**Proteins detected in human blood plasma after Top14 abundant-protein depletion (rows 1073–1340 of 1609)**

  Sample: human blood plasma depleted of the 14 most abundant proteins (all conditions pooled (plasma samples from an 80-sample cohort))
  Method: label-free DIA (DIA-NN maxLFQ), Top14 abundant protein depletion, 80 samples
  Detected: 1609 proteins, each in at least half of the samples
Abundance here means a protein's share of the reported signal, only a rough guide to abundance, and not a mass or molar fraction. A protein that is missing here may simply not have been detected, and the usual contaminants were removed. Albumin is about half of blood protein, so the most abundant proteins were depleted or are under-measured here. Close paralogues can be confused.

1073. MANF Mesencephalic astrocyte-derived neurotrophic factor [P55145]: 4.6 ppm, detected in 78 of 80
1074. TFPI Tissue factor pathway inhibitor [P10646]: 4.6 ppm, detected in 66 of 80
1075. MYBPC3 Myosin-binding protein C, cardiac-type [Q14896]: 4.6 ppm, detected in 57 of 80
1076. CD276 CD276 antigen [Q5ZPR3]: 4.6 ppm
1077. GUSB Beta-glucuronidase [P08236]: 4.6 ppm, detected in 79 of 80
1078. PSMB5 Proteasome subunit beta type-5 [P28074]: 4.6 ppm
1079. PLXNA1 Plexin-A1 [Q9UIW2]: 4.5 ppm
1080. WFDC12 WAP four-disulfide core domain protein 12 [Q8WWY7]: 4.5 ppm, detected in 76 of 80
1081. IGLV6-57 Immunoglobulin lambda variable 6-57 [P01721]: 4.5 ppm, detected in 79 of 80
1082. JAG1 Protein jagged-1 [P78504]: 4.5 ppm, detected in 78 of 80
1083. DPEP1 Dipeptidase 1 [P16444]: 4.5 ppm, detected in 74 of 80
1084. UBA1 Ubiquitin-like modifier-activating enzyme 1 [P22314]: 4.5 ppm, detected in 77 of 80
1085. LY6D Lymphocyte antigen 6D [Q14210]: 4.5 ppm
1086. ITGAM Integrin alpha-M [P11215]: 4.5 ppm
1087. PDGFB Platelet-derived growth factor subunit B [P01127]: 4.5 ppm, detected in 79 of 80
1088. RAB5C Ras-related protein Rab-5C [P51148]: 4.5 ppm, detected in 79 of 80
1089. IGHV3-38 Probable non-functional immunoglobulin heavy variable 3-38 [A0A0C4DH36]: 4.5 ppm, detected in 56 of 80
1090. SEPTIN6 Septin-6 [Q14141]: 4.5 ppm, detected in 75 of 80
1091. AHCY Adenosylhomocysteinase [P23526]: 4.5 ppm
1092. ANGPTL2 Angiopoietin-related protein 2 [Q9UKU9]: 4.5 ppm, detected in 78 of 80
1093. CBLN2 Cerebellin-2 [Q8IUK8]: 4.4 ppm
1094. ADGRE5 Adhesion G protein-coupled receptor E5 [P48960]: 4.4 ppm
1095. DDR1 Epithelial discoidin domain-containing receptor 1 [Q08345]: 4.4 ppm
1096. CANT1 Soluble calcium-activated nucleotidase 1 [Q8WVQ1]: 4.4 ppm
1097. TEC Tyrosine-protein kinase Tec [P42680]: 4.4 ppm, detected in 78 of 80
1098. ATP5F1A ATP synthase F(1) complex subunit alpha, mitochondrial [P25705]: 4.3 ppm, detected in 78 of 80
1099. HTRA1 Serine protease HTRA1 [Q92743]: 4.3 ppm
1100. ECM2 Extracellular matrix protein 2 [O94769]: 4.3 ppm
1101. HPRT1 Hypoxanthine-guanine phosphoribosyltransferase [P00492]: 4.3 ppm
1102. HEPACAM2 HEPACAM family member 2 [A8MVW5]: 4.3 ppm, detected in 65 of 80
1103. RAB10 Ras-related protein Rab-10 [P61026]: 4.3 ppm, detected in 79 of 80
1104. MATN2 Matrilin-2 [O00339]: 4.3 ppm
1105. NHERF1 Na(+)/H(+) exchange regulatory cofactor NHE-RF1 [O14745]: 4.3 ppm, detected in 79 of 80
1106. SORD Sorbitol dehydrogenase [Q00796]: 4.2 ppm
1107. DDAH2 Putative hydrolase DDAH2 [O95865]: 4.2 ppm, detected in 79 of 80
1108. ARG1 Arginase-1 [P05089]: 4.2 ppm
1109. APEH Acylamino-acid-releasing enzyme [P13798]: 4.2 ppm, detected in 77 of 80
1110. CYB5R3 NADH-cytochrome b5 reductase 3 [P00387]: 4.2 ppm, detected in 68 of 80
1111. NAGA Alpha-N-acetylgalactosaminidase [P17050]: 4.2 ppm, detected in 77 of 80
1112. IGHV3-49 Immunoglobulin heavy variable 3-49 [A0A0A0MS15]: 4.2 ppm, detected in 76 of 80
1113. PAFAH1B1 Platelet-activating factor acetylhydrolase IB subunit beta [P43034]: 4.2 ppm, detected in 72 of 80
1114. FCER1G High affinity immunoglobulin epsilon receptor subunit gamma [P30273]: 4.2 ppm, detected in 76 of 80
1115. THSD1 Thrombospondin type-1 domain-containing protein 1 [Q9NS62]: 4.2 ppm, detected in 78 of 80
1116. TWSG1 Twisted gastrulation protein homolog 1 [Q9GZX9]: 4.2 ppm, detected in 75 of 80
1117. FGFR3 Fibroblast growth factor receptor 3 [P22607]: 4.2 ppm, detected in 74 of 80
1118. APOA5 Apolipoprotein A-V [Q6Q788]: 4.1 ppm, detected in 79 of 80
1119. LRRN1 Leucine-rich repeat neuronal protein 1 [Q6UXK5]: 4.1 ppm
1120. OPCML Opioid-binding protein/cell adhesion molecule [Q14982]: 4.1 ppm, detected in 77 of 80
1121. HK1 Hexokinase-1 [P19367]: 4.1 ppm, detected in 72 of 80
1122. BPIFB1 BPI fold-containing family B member 1 [Q8TDL5]: 4.1 ppm, detected in 79 of 80
1123. GLDN Gliomedin [Q6ZMI3]: 4.1 ppm
1124. ANK1 Ankyrin-1 [P16157]: 4.1 ppm, detected in 74 of 80
1125. MMP3 Stromelysin-1 [P08254]: 4.1 ppm
1126. LMAN1 Protein ERGIC-53 [P49257]: 4.1 ppm, detected in 75 of 80
1127. AHNAK Neuroblast differentiation-associated protein AHNAK [Q09666]: 4.1 ppm, detected in 79 of 80
1128. LRRC4B Leucine-rich repeat-containing protein 4B [Q9NT99]: 4.1 ppm, detected in 78 of 80
1129. DPP3 Dipeptidyl peptidase 3 [Q9NY33]: 4.1 ppm
1130. POMGNT1 Protein O-linked-mannose beta-1,2-N-acetylglucosaminyltransferase 1 [Q8WZA1]: 4.1 ppm, detected in 78 of 80
1131. CPD Carboxypeptidase D [O75976]: 4.1 ppm
1132. PCMT1 Protein-L-isoaspartate(D-aspartate) O-methyltransferase [P22061]: 4.1 ppm
1133. PTPA Serine/threonine-protein phosphatase 2A activator [Q15257]: 4.1 ppm, detected in 73 of 80
1134. VAPA Vesicle-associated membrane protein-associated protein A [Q9P0L0]: 4 ppm, detected in 67 of 80
1135. GPD1 Glycerol-3-phosphate dehydrogenase [NAD(+)], cytoplasmic [P21695]: 4 ppm, detected in 78 of 80
1136. ABHD14B Putative protein-lysine deacylase ABHD14B [Q96IU4]: 4 ppm, detected in 79 of 80
1137. GOT2 Aspartate aminotransferase, mitochondrial [P00505]: 4 ppm, detected in 76 of 80
1138. CA6 Carbonic anhydrase 6 [P23280]: 3.9 ppm, detected in 76 of 80
1139. QDPR Dihydropteridine reductase [P09417]: 3.9 ppm, detected in 76 of 80
1140. RHOA Transforming protein RhoA [P61586]: 3.9 ppm, detected in 78 of 80
1141. CNN2 Calponin-2 [Q99439]: 3.9 ppm, detected in 74 of 80
1142. COLEC12 Collectin-12 [Q5KU26]: 3.9 ppm, detected in 74 of 80
1143. ITM2B Integral membrane protein 2B [Q9Y287]: 3.9 ppm, detected in 79 of 80
1144. ASAH1 Acid ceramidase [Q13510]: 3.9 ppm, detected in 75 of 80
1145. UBE2N Ubiquitin-conjugating enzyme E2 N [P61088]: 3.8 ppm, detected in 71 of 80
1146. C11orf54 Ester hydrolase C11orf54 [Q9H0W9]: 3.8 ppm, detected in 65 of 80
1147. SEZ6L Seizure 6-like protein [Q9BYH1]: 3.8 ppm, detected in 74 of 80
1148. TXNRD1 Thioredoxin reductase 1, cytoplasmic [Q16881]: 3.8 ppm
1149. PYGB Glycogen phosphorylase, brain form [P11216]: 3.8 ppm, detected in 60 of 80
1150. PIP4K2A Phosphatidylinositol 5-phosphate 4-kinase type-2 alpha [P48426]: 3.8 ppm, detected in 72 of 80
1151. RAB6B Ras-related protein Rab-6B [Q9NRW1]: 3.8 ppm, detected in 74 of 80
1152. PDLIM5 PDZ and LIM domain protein 5 [Q96HC4]: 3.8 ppm, detected in 78 of 80
1153. FMOD Fibromodulin [Q06828]: 3.7 ppm
1154. GNAQ Guanine nucleotide-binding protein G(q) subunit alpha [P50148]: 3.7 ppm, detected in 77 of 80
1155. HLA-C HLA class I histocompatibility antigen, C alpha chain [P10321]: 3.7 ppm, detected in 49 of 80
1156. HAGH Hydroxyacylglutathione hydrolase, mitochondrial [Q16775]: 3.7 ppm
1157. CAPZA2 F-actin-capping protein subunit alpha-2 [P47755]: 3.7 ppm, detected in 71 of 80
1158. PRNP Major prion protein [P04156]: 3.7 ppm
1159. CS Citrate synthase, mitochondrial [O75390]: 3.7 ppm, detected in 74 of 80
1160. EMILIN2 EMILIN-2 [Q9BXX0]: 3.7 ppm, detected in 60 of 80
1161. S100A11 Protein S100-A11 [P31949]: 3.7 ppm, detected in 76 of 80
1162. SIAE Sialate O-acetylesterase [Q9HAT2]: 3.6 ppm
1163. GXYLT1 Glucoside xylosyltransferase 1 [Q4G148]: 3.6 ppm
1164. PREP Prolyl endopeptidase [P48147]: 3.6 ppm, detected in 70 of 80
1165. IGKV1-17 Immunoglobulin kappa variable 1-17 [P01599]: 3.6 ppm, detected in 63 of 80
1166. ENO3 Beta-enolase [P13929]: 3.6 ppm, detected in 72 of 80
1167. PDIA6 Protein disulfide-isomerase A6 [Q15084]: 3.5 ppm, detected in 78 of 80
1168. PA2G4 Proliferation-associated protein 2G4 [Q9UQ80]: 3.5 ppm, detected in 70 of 80
1169. ROR1 Inactive tyrosine-protein kinase transmembrane receptor ROR1 [Q01973]: 3.5 ppm, detected in 63 of 80
1170. ADGRG2 Adhesion G-protein coupled receptor G2 [Q8IZP9]: 3.5 ppm, detected in 76 of 80
1171. ENO2 Gamma-enolase [P09104]: 3.5 ppm, detected in 77 of 80
1172. SH3BGRL2 SH3 domain-binding glutamic acid-rich-like protein 2 [Q9UJC5]: 3.5 ppm, detected in 74 of 80
1173. EZR Ezrin [P15311]: 3.5 ppm, detected in 79 of 80
1174. HMCN1 Hemicentin-1 [Q96RW7]: 3.5 ppm
1175. BHMT Betaine--homocysteine S-methyltransferase 1 [Q93088]: 3.5 ppm, detected in 73 of 80
1176. THOP1 Thimet oligopeptidase [P52888]: 3.5 ppm
1177. TEK Angiopoietin-1 receptor [Q02763]: 3.5 ppm
1178. MLEC Malectin [Q14165]: 3.5 ppm, detected in 78 of 80
1179. KLK6 Kallikrein-6 [Q92876]: 3.5 ppm, detected in 79 of 80
1180. KREMEN1 Kremen protein 1 [Q96MU8]: 3.5 ppm, detected in 70 of 80
1181. TMEM132C Transmembrane protein 132C [Q8N3T6]: 3.5 ppm
1182. SRC Proto-oncogene tyrosine-protein kinase Src [P12931]: 3.4 ppm, detected in 75 of 80
1183. AKR1A1 Aldo-keto reductase family 1 member A1 [P14550]: 3.4 ppm, detected in 77 of 80
1184. FABP3 Fatty acid-binding protein, heart [P05413]: 3.4 ppm, detected in 71 of 80
1185. MDH2 Malate dehydrogenase, mitochondrial [P40926]: 3.4 ppm, detected in 77 of 80
1186. MMP19 Matrix metalloproteinase-19 [Q99542]: 3.4 ppm, detected in 78 of 80
1187. QSOX2 Sulfhydryl oxidase 2 [Q6ZRP7]: 3.4 ppm, detected in 78 of 80
1188. MXRA8 Matrix remodeling-associated protein 8 [Q9BRK3]: 3.4 ppm, detected in 78 of 80
1189. PDCD6IP Programmed cell death 6-interacting protein [Q8WUM4]: 3.3 ppm, detected in 76 of 80
1190. GDF2 Growth/differentiation factor 2 [Q9UK05]: 3.3 ppm, detected in 77 of 80
1191. MGAT2 Alpha-1,6-mannosyl-glycoprotein 2-beta-N-acetylglucosaminyltransferase [Q10469]: 3.3 ppm, detected in 64 of 80
1192. DPYSL2 Dihydropyrimidinase-related protein 2 [Q16555]: 3.3 ppm, detected in 79 of 80
1193. HLA-H Putative HLA class I histocompatibility antigen, alpha chain H [P01893]: 3.3 ppm, detected in 56 of 80
1194. MUC1 Mucin-1 [P15941]: 3.3 ppm, detected in 77 of 80
1195. EFEMP2 EGF-containing fibulin-like extracellular matrix protein 2 [O95967]: 3.3 ppm
1196. FBLN7 Fibulin-7 [Q53RD9]: 3.3 ppm, detected in 79 of 80
1197. AKAP12 A-kinase anchor protein 12 [Q02952]: 3.3 ppm
1198. DCN Decorin [P07585]: 3.2 ppm
1199. LYNX1 Ly-6/neurotoxin-like protein 1 [P0DP58]: 3.2 ppm, detected in 49 of 80
1200. TUBA8 Tubulin alpha-8 chain [Q9NY65]: 3.2 ppm, detected in 68 of 80
1201. FAM177A1 Protein FAM177A1 [Q8N128]: 3.2 ppm, detected in 79 of 80
1202. GALNT1 Polypeptide N-acetylgalactosaminyltransferase 1 [Q10472]: 3.2 ppm
1203. SCG3 Secretogranin-3 [Q8WXD2]: 3.2 ppm, detected in 76 of 80
1204. SMPDL3B Acid sphingomyelinase-like phosphodiesterase 3b [Q92485]: 3.2 ppm, detected in 70 of 80
1205. RAB14 Ras-related protein Rab-14 [P61106]: 3.2 ppm, detected in 74 of 80
1206. STX7 Syntaxin-7 [O15400]: 3.2 ppm, detected in 77 of 80
1207. CDH11 Cadherin-11 [P55287]: 3.2 ppm, detected in 72 of 80
1208. USP14 Ubiquitin carboxyl-terminal hydrolase 14 [P54578]: 3.2 ppm, detected in 74 of 80
1209. TPM2 Tropomyosin beta chain [P07951]: 3.2 ppm, detected in 65 of 80
1210. CAST Calpastatin [P20810]: 3.1 ppm, detected in 76 of 80
1211. CHST10 Carbohydrate sulfotransferase 10 [O43529]: 3.1 ppm, detected in 77 of 80
1212. EPHA1 Ephrin type-A receptor 1 [P21709]: 3.1 ppm, detected in 50 of 80
1213. LGALS7 Galectin-7 [P47929]: 3.1 ppm, detected in 73 of 80
1214. ATP5F1B ATP synthase F(1) complex subunit beta, mitochondrial [P06576]: 3.1 ppm, detected in 73 of 80
1215. PGC Gastricsin [P20142]: 3.1 ppm, detected in 70 of 80
1216. SEMA4A Semaphorin-4A [Q9H3S1]: 3.1 ppm, detected in 77 of 80
1217. GFRA2 GDNF family receptor alpha-2 [O00451]: 3.1 ppm, detected in 76 of 80
1218. OSTF1 Osteoclast-stimulating factor 1 [Q92882]: 3.1 ppm, detected in 51 of 80
1219. PCDH1 Protocadherin-1 [Q08174]: 3.1 ppm, detected in 76 of 80
1220. ASAH2 Neutral ceramidase [Q9NR71]: 3.1 ppm, detected in 77 of 80
1221. NAXE NAD(P)H-hydrate epimerase [Q8NCW5]: 3.1 ppm
1222. AGR3 Anterior gradient protein 3 [Q8TD06]: 3.1 ppm, detected in 67 of 80
1223. FTH1 Ferritin heavy chain [P02794]: 3.1 ppm, detected in 78 of 80
1224. CHGB Secretogranin-1 [P05060]: 3.1 ppm
1225. CELA2A Chymotrypsin-like elastase family member 2A [P08217]: 3.1 ppm, detected in 62 of 80
1226. RNPEP Aminopeptidase B [Q9H4A4]: 3 ppm
1227. EEF2 Elongation factor 2 [P13639]: 3 ppm, detected in 74 of 80
1228. WAS Actin nucleation-promoting factor WAS [P42768]: 3 ppm, detected in 42 of 80
1229. EFNB2 Ephrin-B2 [P52799]: 3 ppm, detected in 71 of 80
1230. PSMB10 Proteasome subunit beta type-10 [P40306]: 3 ppm, detected in 77 of 80
1231. DMTN Dematin [Q08495]: 3 ppm, detected in 73 of 80
1232. CORO1B Coronin-1B [Q9BR76]: 3 ppm, detected in 75 of 80
1233. NT5E 5'-nucleotidase [P21589]: 3 ppm
1234. FAS Tumor necrosis factor receptor superfamily member 6 [P25445]: 3 ppm, detected in 77 of 80
1235. LMNA Prelamin-A/C [P02545]: 3 ppm, detected in 77 of 80
1236. KIAA0319L Dyslexia-associated protein KIAA0319-like protein [Q8IZA0]: 3 ppm, detected in 71 of 80
1237. PTPRD Receptor-type tyrosine-protein phosphatase delta [P23468]: 2.9 ppm
1238. PDIA5 Protein disulfide-isomerase A5 [Q14554]: 2.9 ppm, detected in 57 of 80
1239. GSTM2 Glutathione S-transferase Mu 2 [P28161]: 2.9 ppm, detected in 79 of 80
1240. TREML2 Trem-like transcript 2 protein [Q5T2D2]: 2.9 ppm, detected in 51 of 80
1241. ANXA3 Annexin A3 [P12429]: 2.9 ppm, detected in 73 of 80
1242. WFIKKN2 WAP, Kazal, immunoglobulin, Kunitz and NTR domain-containing protein 2 [Q8TEU8]: 2.9 ppm, detected in 77 of 80
1243. LRRFIP2 Leucine-rich repeat flightless-interacting protein 2 [Q9Y608]: 2.9 ppm, detected in 66 of 80
1244. ARSA Arylsulfatase A [P15289]: 2.9 ppm
1245. PLEC Plectin [Q15149]: 2.9 ppm, detected in 61 of 80
1246. IDH2 Isocitrate dehydrogenase [NADP], mitochondrial [P48735]: 2.9 ppm, detected in 76 of 80
1247. RGS10 Regulator of G-protein signaling 10 [O43665]: 2.9 ppm, detected in 77 of 80
1248. IL1R1 Interleukin-1 receptor type 1 [P14778]: 2.9 ppm, detected in 79 of 80
1249. NRXN3 Neurexin-3 [Q9Y4C0]: 2.9 ppm, detected in 77 of 80
1250. ITGAV Integrin alpha-V [P06756]: 2.9 ppm
1251. ADAM17 Disintegrin and metalloproteinase domain-containing protein 17 [P78536]: 2.9 ppm, detected in 72 of 80
1252. ANXA2 Annexin A2 [P07355]: 2.9 ppm
1253. XPNPEP1 Xaa-Pro aminopeptidase 1 [Q9NQW7]: 2.8 ppm, detected in 77 of 80
1254. TMOD3 Tropomodulin-3 [Q9NYL9]: 2.8 ppm, detected in 70 of 80
1255. C6orf120 UPF0669 protein C6orf120 [Q7Z4R8]: 2.8 ppm, detected in 61 of 80
1256. NCK2 Cytoplasmic protein NCK2 [O43639]: 2.8 ppm, detected in 56 of 80
1257. ECE1 Endothelin-converting enzyme 1 [P42892]: 2.8 ppm
1258. WARS1 Tryptophan--tRNA ligase, cytoplasmic [P23381]: 2.8 ppm, detected in 78 of 80
1259. PCDH9 Protocadherin-9 [Q9HC56]: 2.8 ppm
1260. DUSP3 Dual specificity protein phosphatase 3 [P51452]: 2.8 ppm, detected in 71 of 80
1261. DPYD Dihydropyrimidine dehydrogenase [NADP(+)] [Q12882]: 2.8 ppm, detected in 78 of 80
1262. EPHB4 Ephrin type-B receptor 4 [P54760]: 2.8 ppm, detected in 78 of 80
1263. PSME1 Proteasome activator complex subunit 1 [Q06323]: 2.8 ppm, detected in 77 of 80
1264. SYTL4 Synaptotagmin-like protein 4 [Q96C24]: 2.8 ppm, detected in 63 of 80
1265. FCRL5 Fc receptor-like protein 5 [Q96RD9]: 2.8 ppm, detected in 74 of 80
1266. PGLS 6-phosphogluconolactonase [O95336]: 2.8 ppm, detected in 72 of 80
1267. TMEM25 Transmembrane protein 25 [Q86YD3]: 2.8 ppm, detected in 78 of 80
1268. NECTIN2 Nectin-2 [Q92692]: 2.8 ppm, detected in 71 of 80
1269. BANF1 Barrier-to-autointegration factor [O75531]: 2.8 ppm, detected in 67 of 80
1270. SEZ6L2 Seizure 6-like protein 2 [Q6UXD5]: 2.8 ppm, detected in 52 of 80
1271. NAPRT Nicotinate phosphoribosyltransferase [Q6XQN6]: 2.8 ppm, detected in 77 of 80
1272. LILRA5 Leukocyte immunoglobulin-like receptor subfamily A member 5 [A6NI73]: 2.7 ppm, detected in 58 of 80
1273. CZIB CXXC motif containing zinc binding protein [Q9NWV4]: 2.7 ppm, detected in 76 of 80
1274. ACLY ATP-citrate synthase [P53396]: 2.7 ppm, detected in 75 of 80
1275. TXNDC12 Thioredoxin domain-containing protein 12 [O95881]: 2.7 ppm, detected in 75 of 80
1276. CD99L2 CD99 antigen-like protein 2 [Q8TCZ2]: 2.7 ppm, detected in 57 of 80
1277. GLRX Glutaredoxin-1 [P35754]: 2.7 ppm, detected in 77 of 80
1278. CTSG Cathepsin G [P08311]: 2.7 ppm, detected in 73 of 80
1279. PDCD6 Programmed cell death protein 6 [O75340]: 2.7 ppm, detected in 73 of 80
1280. VIM Vimentin [P08670]: 2.6 ppm
1281. EPS15L1 Epidermal growth factor receptor substrate 15-like 1 [Q9UBC2]: 2.6 ppm, detected in 52 of 80
1282. PLA1A Phospholipase A1 member A [Q53H76]: 2.6 ppm, detected in 74 of 80
1283. RPS5 Small ribosomal subunit protein uS7 [P46782]: 2.6 ppm, detected in 73 of 80
1284. ALOX12 Polyunsaturated fatty acid lipoxygenase ALOX12 [P18054]: 2.6 ppm, detected in 66 of 80
1285. GBF1 Golgi-specific brefeldin A-resistance guanine nucleotide exchange factor 1 [Q92538]: 2.6 ppm, detected in 61 of 80
1286. CDC42 Cell division control protein 42 homolog [P60953]: 2.6 ppm, detected in 70 of 80
1287. RTN4 Reticulon-4 [Q9NQC3]: 2.6 ppm, detected in 63 of 80
1288. ST8SIA4 CMP-N-acetylneuraminate-poly-alpha-2,8-sialyltransferase [Q92187]: 2.6 ppm, detected in 63 of 80
1289. DNAJC3 DnaJ homolog subfamily C member 3 [Q13217]: 2.6 ppm, detected in 76 of 80
1290. ENPP5 Ectonucleotide pyrophosphatase/phosphodiesterase family member 5 [Q9UJA9]: 2.5 ppm, detected in 77 of 80
1291. CCS Copper chaperone for superoxide dismutase [O14618]: 2.5 ppm, detected in 72 of 80
1292. TYMP Thymidine phosphorylase [P19971]: 2.5 ppm, detected in 79 of 80
1293. MXRA5 Matrix-remodeling-associated protein 5 [Q9NR99]: 2.5 ppm, detected in 78 of 80
1294. HSPE1 10 kDa heat shock protein, mitochondrial [P61604]: 2.5 ppm, detected in 63 of 80
1295. SLC39A14 Metal cation symporter ZIP14 [Q15043]: 2.5 ppm, detected in 66 of 80
1296. TPP1 Tripeptidyl-peptidase 1 [O14773]: 2.5 ppm, detected in 76 of 80
1297. GPX1 Glutathione peroxidase 1 [P07203]: 2.5 ppm, detected in 76 of 80
1298. GNS N-acetylglucosamine-6-sulfatase [P15586]: 2.5 ppm, detected in 73 of 80
1299. NPTX1 Neuronal pentraxin-1 [Q15818]: 2.5 ppm, detected in 78 of 80
1300. HLA-DRA HLA class II histocompatibility antigen, DR alpha chain [P01903]: 2.5 ppm, detected in 72 of 80
1301. ST3GAL1 CMP-N-acetylneuraminate-beta-galactosamide-alpha-2,3-sialyltransferase 1 [Q11201]: 2.5 ppm, detected in 72 of 80
1302. MYOM3 Myomesin-3 [Q5VTT5]: 2.5 ppm, detected in 72 of 80
1303. SIRPB1 Signal-regulatory protein beta-1 [O00241]: 2.5 ppm, detected in 71 of 80
1304. SERPINB9 Serpin B9 [P50453]: 2.5 ppm, detected in 77 of 80
1305. PITHD1 PITH domain-containing protein 1 [Q9GZP4]: 2.5 ppm, detected in 78 of 80
1306. MAT2A S-adenosylmethionine synthase isoform type-2 [P31153]: 2.5 ppm, detected in 74 of 80
1307. ITGA11 Integrin alpha-11 [Q9UKX5]: 2.5 ppm, detected in 78 of 80
1308. NME2 Nucleoside diphosphate kinase B [P22392]: 2.4 ppm, detected in 78 of 80
1309. MUC5B Mucin-5B [Q9HC84]: 2.4 ppm, detected in 66 of 80
1310. GP2 Pancreatic secretory granule membrane major glycoprotein GP2 [P55259]: 2.4 ppm, detected in 67 of 80
1311. RAN GTP-binding nuclear protein Ran [P62826]: 2.4 ppm, detected in 64 of 80
1312. HSPA13 Heat shock 70 kDa protein 13 [P48723]: 2.4 ppm, detected in 75 of 80
1313. SLC44A1 Choline transporter-like protein 1 [Q8WWI5]: 2.4 ppm, detected in 56 of 80
1314. CCN2 CCN family member 2 [P29279]: 2.4 ppm, detected in 74 of 80
1315. PLBD2 Putative phospholipase B-like 2 [Q8NHP8]: 2.4 ppm, detected in 69 of 80
1316. PYCARD Apoptosis-associated speck-like protein containing a CARD [Q9ULZ3]: 2.4 ppm, detected in 57 of 80
1317. IGHV3-35 Probable non-functional immunoglobulin heavy variable 3-35 [A0A0C4DH35]: 2.3 ppm, detected in 59 of 80
1318. MGAT5 Alpha-1,6-mannosylglycoprotein 6-beta-N-acetylglucosaminyltransferase A [Q09328]: 2.3 ppm, detected in 70 of 80
1319. MAPK14 Mitogen-activated protein kinase 14 [Q16539]: 2.3 ppm, detected in 69 of 80
1320. CPA2 Carboxypeptidase A2 [P48052]: 2.3 ppm, detected in 74 of 80
1321. MORC1 MORC family CW-type zinc finger protein 1 [Q86VD1]: 2.3 ppm, detected in 40 of 80
1322. GBA1 Lysosomal acid glucosylceramidase [P04062]: 2.3 ppm, detected in 78 of 80
1323. S100P Protein S100-P [P25815]: 2.3 ppm, detected in 79 of 80
1324. ARHGAP1 Rho GTPase-activating protein 1 [Q07960]: 2.3 ppm, detected in 68 of 80
1325. PCBP1 Poly(rC)-binding protein 1 [Q15365]: 2.3 ppm, detected in 62 of 80
1326. HSD17B4 Peroxisomal multifunctional enzyme type 2 [P51659]: 2.3 ppm, detected in 40 of 80
1327. ADAM10 Disintegrin and metalloproteinase domain-containing protein 10 [O14672]: 2.3 ppm, detected in 72 of 80
1328. SPN Leukosialin [P16150]: 2.3 ppm, detected in 58 of 80
1329. FAM3B Protein FAM3B [P58499]: 2.3 ppm, detected in 72 of 80
1330. FSTL3 Follistatin-related protein 3 [O95633]: 2.2 ppm, detected in 66 of 80
1331. CCDC80 Coiled-coil domain-containing protein 80 [Q76M96]: 2.2 ppm, detected in 57 of 80
1332. DCTN2 Dynactin subunit 2 [Q13561]: 2.2 ppm, detected in 58 of 80
1333. FUT11 GDP-fucose protein O-fucosyltransferase 4 [Q495W5]: 2.2 ppm, detected in 78 of 80
1334. ACY1 Aminoacylase-1 [Q03154]: 2.2 ppm, detected in 78 of 80
1335. COL4A2 Collagen alpha-2(IV) chain [P08572]: 2.2 ppm, detected in 67 of 80
1336. AKR1B1 Aldo-keto reductase family 1 member B1 [P15121]: 2.2 ppm, detected in 66 of 80
1337. ACO1 Cytoplasmic aconitate hydratase [P21399]: 2.2 ppm
1338. EIF4A1 Eukaryotic initiation factor 4A-I [P60842]: 2.2 ppm, detected in 68 of 80
1339. CDH19 Cadherin-19 [Q9H159]: 2.2 ppm
1340. SPTA1 Spectrin alpha chain, erythrocytic 1 [P02549]: 2.2 ppm, detected in 72 of 80